Caenorhabditis elegans ath-1 (Acyl protein THioesterase family)

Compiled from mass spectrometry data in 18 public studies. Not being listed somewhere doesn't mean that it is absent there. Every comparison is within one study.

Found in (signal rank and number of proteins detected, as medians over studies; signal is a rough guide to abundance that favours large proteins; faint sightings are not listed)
embryo | no. 550 of 1900 (1 study)
dauer larva | no. 1000 of 3100 (1 study)
young adult | no. 1300 of 4900 (1 study)
larva | no. 1200 of 3300 (1 study)
whole body | no. 1700 of 4900 (6 studies, 610 to 3000)
whole organism | no. 1600 of 4100 (2 studies, 1300 to 2000)
intestine | no. 1200 of 2100 (1 study)
gonad | no. 1300 of 2500 (1 study)
whole animal | no. 2700 of 4700 (4 studies, 580 to 2900)

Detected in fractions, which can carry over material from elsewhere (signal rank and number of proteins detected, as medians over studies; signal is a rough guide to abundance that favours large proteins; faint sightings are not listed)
whole-animal lysate, soluble fraction | no. 740 of 4000 (1 study)

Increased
adult day 10 vs adult day 1 — single whole adult Caenorhabditis elegans worms — 1.6-fold (n=10)
adult day 5 vs adult day 1 — single whole adult Caenorhabditis elegans worms — 1.7-fold (n=11)
day 15 vs day 1 of adulthood, wild type — whole adult C. elegans worms — 2.3-fold (n=4)

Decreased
daf-2(e1370) vs wild type, both at day 15 of adulthood — whole adult C. elegans worms — 1.9-fold (n=4)